recQ – ATP-dependent DNA helicase RecQ in Escherichia coli [P15043]

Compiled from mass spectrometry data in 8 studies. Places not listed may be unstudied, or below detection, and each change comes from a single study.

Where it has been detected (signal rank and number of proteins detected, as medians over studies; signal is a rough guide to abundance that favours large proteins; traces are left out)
• cultured cells (Escherichia coli with Escherichia virus T7) | no. 1200 of 2700 (1 study)
• cultured cells | no. 1300 of 2000 (5 studies, 480 to 1700)

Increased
• Escherichia coli ATCC 25922 grown to early stationary phase in Mueller-Hinton broth | nitroxoline-resistant mutant M1 vs wild type | 2.2x (n=4)
• Escherichia coli ATCC 25922 grown to early stationary phase in Mueller-Hinton broth | nitroxoline-resistant mutant M7 vs wild type | 2.3x (n=4)
• Escherichia coli K-12 MG1655 cultures | 5x rnpA49 amplification vs rnpA49 parent, both at 30 C | 1.6x (n=2)
• Escherichia coli K-12 MG1655 cultures | 5x rnpA49 amplification vs rnpA49 parent, both at 40 C | 1.9x (n=2)

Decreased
• Escherichia coli clinical isolate FI14 cultures in LB medium | recA deletion vs wild type, both treated with ciprofloxacin | 1.6x (n=6)